## Protein abundance in Lactococcus lactis FM03 grown at pH 6 in lactose-limited chemostats (1 to 201 of 1005)

Lactococcus lactis subsp. lactis biovar diacetylactis FM03 is a dairy lactic acid bacterium that ferments lactose and, unlike many lactococci, can also metabolise citrate. Here cells were grown anaerobically at 30 °C in lactose-limited chemostats at a fixed dilution rate of 0.2 per hour, with the pH held at 6 by adding sodium hydroxide. The medium was a chemically defined one supplemented with citrate, tryptone and lactose, and whole-cell lysates were analysed by label-free proteomics.

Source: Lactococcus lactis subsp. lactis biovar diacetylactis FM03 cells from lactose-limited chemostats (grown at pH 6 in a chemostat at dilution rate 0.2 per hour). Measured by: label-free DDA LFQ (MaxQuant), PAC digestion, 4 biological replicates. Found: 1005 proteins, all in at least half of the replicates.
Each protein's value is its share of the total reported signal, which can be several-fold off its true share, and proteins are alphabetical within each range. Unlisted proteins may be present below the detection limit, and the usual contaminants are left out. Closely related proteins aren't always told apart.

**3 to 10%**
id	name
rplB	Large ribosomal subunit protein uL2
rplO	Large ribosomal subunit protein uL15
WP_003129874.1	30S ribosomal protein S12

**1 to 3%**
id	description
hup	DNA-binding protein HU
lacA	galactose-6-phosphate isomerase subunit LacA
lacD	tagatose-bisphosphate aldolase
rpmI	Large ribosomal subunit protein bL35
rpsD	Small ribosomal subunit protein uS4
rpsP	Small ribosomal subunit protein bS16
rpsT	Small ribosomal subunit protein bS20
upp	Uracil phosphoribosyltransferase
WP_003129844.1	30S ribosomal protein S21
WP_003129951.1	50S ribosomal protein L24
WP_003131244.1	type I glyceraldehyde-3-phosphate dehydrogenase
WP_003131952.1	30S ribosomal protein S18
WP_003132374.1	elongation factor Tu
WP_003132594.1	30S ribosomal protein S1
WP_004254378.1	30S ribosomal protein S9
WP_010905075.1	2-oxo acid dehydrogenase subunit E2
WP_010906086.1	6-phospho-beta-glucosidase
yhjA	UPF0337 protein YhjA

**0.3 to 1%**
id	protein
clpX	ATP-dependent Clp protease ATP-binding subunit ClpX
frr	Ribosome-recycling factor
groEL	Chaperonin GroEL
ldh1	L-lactate dehydrogenase 1
pepC	Aminopeptidase C
pgk	Phosphoglycerate kinase
pyk	Pyruvate kinase
rplA	Large ribosomal subunit protein uL1
rplC	Large ribosomal subunit protein uL3
rplD	Large ribosomal subunit protein uL4
rplF	Large ribosomal subunit protein uL6
rplI	Large ribosomal subunit protein bL9
rplP	Large ribosomal subunit protein uL16
rplS	Large ribosomal subunit protein bL19
rplT	Large ribosomal subunit protein bL20
rplU	Large ribosomal subunit protein bL21
rpmE2	Large ribosomal subunit protein bL31B
rpsB	Small ribosomal subunit protein uS2
rpsC	Small ribosomal subunit protein uS3
rpsE	Small ribosomal subunit protein uS5
rpsH	Small ribosomal subunit protein uS8
rpsS	Small ribosomal subunit protein uS19
tyrS	Tyrosine--tRNA ligase
WP_003129564.1	ribosome-associated translation inhibitor RaiA
WP_003129579.1	formate C-acetyltransferase
WP_003129776.1	50S ribosomal protein L28
WP_003129876.1	30S ribosomal protein S7
WP_003129948.1	50S ribosomal protein L5
WP_003129957.1	50S ribosomal protein L29
WP_003129973.1	30S ribosomal protein S10
WP_003130342.1	phosphate acetyltransferase
WP_003130555.1	30S ribosomal protein S13
WP_003130558.1	50S ribosomal protein L17
WP_003130646.1	50S ribosomal protein L27
WP_003131087.1	UTP--glucose-1-phosphate uridylyltransferase GalU
WP_003131457.1	fructose-bisphosphate aldolase
WP_003131683.1	YdbC family protein
WP_003132258.1	50S ribosomal protein L33
WP_003132501.1	acyl carrier protein
WP_004254507.1	ornithine carbamoyltransferase
WP_010905812.1	citrate (pro-3S)-lyase subunit beta
WP_010905813.1	citrate lyase subunit alpha
WP_010905973.1	BMP family protein
WP_010906184.1	30S ribosomal protein S15
WP_010906281.1	hypothetical protein
WP_010906297.1	30S ribosomal protein S11
WP_010906302.1	50S ribosomal protein L22
WP_015427185.1	bifunctional acetaldehyde-CoA/alcohol dehydrogenase
WP_086383572.1	50S ribosomal protein L13

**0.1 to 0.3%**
gene_or_accession	description
ackA1	Acetate kinase 1
alaS	Alanine--tRNA ligase
arcA	Arginine deiminase
atpC	ATP synthase epsilon chain
citD	Citrate lyase acyl carrier protein
deoB	Phosphopentomutase
dhaL	PTS-dependent dihydroxyacetone kinase, ADP-binding subunit DhaL
dld	D-lactate dehydrogenase
dnaJ	Chaperone protein DnaJ
dnaK	Chaperone protein DnaK
efp	Elongation factor P
eno	Enolase
ezrA	Septation ring formation regulator EzrA
fmt	Methionyl-tRNA formyltransferase
fusA	Elongation factor G
galK	Galactokinase
glmM	Phosphoglucosamine mutase
glmU	Bifunctional protein GlmU
gpmA	2,3-bisphosphoglycerate-dependent phosphoglycerate mutase
groES	Co-chaperonin GroES
ilvC	Ketol-acid reductoisomerase (NADP(+))
infB	Translation initiation factor IF-2
lacB	galactose-6-phosphate isomerase subunit LacB
lacC	tagatose-6-phosphate kinase
luxS	S-ribosylhomocysteine lyase
nusG	Transcription termination/antitermination protein NusG
NZ_MF150536.1_prot_WP_003131736.1_23	aldose 1-epimerase family protein
pepO	endopeptidase PepO
ppaC	Probable manganese-dependent inorganic pyrophosphatase
prsA	Foldase protein PrsA
ptcA	PTS system cellobiose-specific EIIA component
ptcB	PTS system cellobiose-specific EIIB component
purC	Phosphoribosylaminoimidazole-succinocarboxamide synthase
queA	S-adenosylmethionine:tRNA ribosyltransferase-isomerase
rplJ	Large ribosomal subunit protein uL10
rplR	Large ribosomal subunit protein uL18
rpoC	DNA-directed RNA polymerase subunit beta'
rpoZ	DNA-directed RNA polymerase subunit omega
tig	Trigger factor
tpiA	Triosephosphate isomerase
tsf	Elongation factor Ts
WP_003129410.1	ribonuclease J
WP_003129419.1	transketolase
WP_003129447.1	catabolite control protein A
WP_003129453.1	cell division regulator GpsB
WP_003129531.1	DUF948 domain-containing protein
WP_003129534.1	NADP-dependent phosphogluconate dehydrogenase
WP_003129735.1	cold-shock protein
WP_003129822.1	IMP dehydrogenase
WP_003129946.1	type Z 30S ribosomal protein S14
WP_003129953.1	50S ribosomal protein L14
WP_003129966.1	50S ribosomal protein L23
WP_003129976.1	threonine synthase
WP_003130191.1	YneF family protein
WP_003130802.1	Stp1/IreP family PP2C-type Ser/Thr phosphatase
WP_003130829.1	RNA polymerase sigma factor RpoD
WP_003130898.1	PTS sugar transporter subunit IIB
WP_003131140.1	acetolactate decarboxylase
WP_003131479.1	Asp23/Gls24 family envelope stress response protein
WP_003131558.1	DEAD/DEAH box helicase
WP_003131560.1	superoxide dismutase
WP_003131580.1	response regulator YycF
WP_003131818.1	50S ribosomal protein L34
WP_003132354.1	translation initiation factor IF-3
WP_003132384.1	DivIVA domain-containing protein
WP_003132392.1	cell division protein FtsZ
WP_003132532.1	arsenate reductase family protein
WP_003132546.1	NAD(P)-dependent oxidoreductase
WP_004254708.1	galactose-1-epimerase
WP_004254795.1	hypothetical protein
WP_004255024.1	amino acid ABC transporter substrate-binding protein
WP_010905074.1	dihydrolipoyl dehydrogenase
WP_010905076.1	alpha-ketoacid dehydrogenase subunit beta
WP_010905077.1	thiamine pyrophosphate-dependent dehydrogenase E1 component subunit alpha
WP_010905090.1	universal stress protein
WP_010905107.1	50S ribosomal protein L32
WP_010905180.1	nitroreductase family protein
WP_010905191.1	glucose-1-phosphate thymidylyltransferase RfbA
WP_010905432.1	cysteine synthase A
WP_010905443.1	enoyl-ACP reductase FabI
WP_010905808.1	NADP-dependent malic enzyme
WP_010906128.1	F0F1 ATP synthase subunit B
WP_010906159.1	universal stress protein
WP_010906169.1	hypothetical protein
WP_010906245.1	UDP-glucose 4-epimerase GalE
WP_010906276.1	carbamate kinase
WP_010906332.1	hypothetical protein
WP_010906353.1	glucose-6-phosphate isomerase
WP_023349180.1	SHOCT domain-containing protein
WP_025016832.1	translational GTPase TypA
WP_086383560.1	type I glutamate--ammonia ligase
WP_086383709.1	LysM peptidoglycan-binding domain-containing protein
WP_086383719.1	hypothetical protein
yjhC	UPF0237 protein YjhC

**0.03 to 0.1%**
id	description
clpP	ATP-dependent Clp protease proteolytic subunit
deoC	Deoxyribose-phosphate aldolase
deoD	Purine nucleoside phosphorylase DeoD-type
lacG	6-phospho-beta-galactosidase
NZ_MF150536.1_prot_WP_011669099.1_26	lactose-specific PTS transporter subunit EIIC
pnp	Polyribonucleotide nucleotidyltransferase
recA	Protein RecA, chromosomal
rplL	Large ribosomal subunit protein bL12
trmFO	Methylenetetrahydrofolate--tRNA-(uracil-5-)-methyltransferase TrmFO
trpS	Tryptophan--tRNA ligase
WP_003129406.1	NADPH-dependent F420 reductase
WP_003129408.1	signal recognition particle protein
WP_003129921.1	50S ribosomal protein L30
WP_003130400.1	LutB/LldF family L-lactate oxidation iron-sulfur protein
WP_003130508.1	HAD-IIB family hydrolase
WP_003130704.1	DUF1149 family protein
WP_003131080.1	6-phosphofructokinase
WP_003131189.1	aldo/keto reductase
WP_003131411.1	(S)-acetoin forming diacetyl reductase
WP_003131421.1	DNA topoisomerase (ATP-hydrolyzing) subunit B
WP_003132382.1	isoleucine--tRNA ligase
WP_003132518.1	acetyl-CoA carboxylase carboxyl transferase subunit alpha
WP_004255197.1	SUF system NifU family Fe-S cluster assembly protein
WP_010905170.1	DUF3284 domain-containing protein
WP_010905280.1	MetQ/NlpA family ABC transporter substrate-binding protein
WP_010905513.1	transcription antitermination factor NusB
WP_010905516.1	glucose-1-phosphate adenylyltransferase subunit GlgD
WP_010905613.1	2,3-butanediol dehydrogenase
WP_010905645.1	endonuclease
WP_010905743.1	hypothetical protein
WP_010906271.1	rhodanese-like domain-containing protein
WP_012897023.1	23S rRNA (adenine(2503)-C(2))-methyltransferase RlmN
WP_014570474.1	mannose-6-phosphate isomerase, class I
WP_025016857.1	transcription elongation factor GreA
WP_031296425.1	citrate lyase holo-[acyl-carrier protein] synthase
WP_086383565.1	glucose-6-phosphate dehydrogenase
WP_086383724.1	RepB family plasmid replication initiator protein

Ribosomal proteins, glyceraldehyde-3-phosphate dehydrogenase and the DNA-binding protein HU lead the list, with elongation factor Tu also high, as expected for actively growing bacteria. Enzymes of the tagatose-6-phosphate route for lactose-derived galactose (LacA, LacD) rank high, and the alpha and beta subunits of citrate lyase are also abundant, which fits growth on lactose with citrate available. Values are each protein's share of the total measured protein signal, not absolute amounts.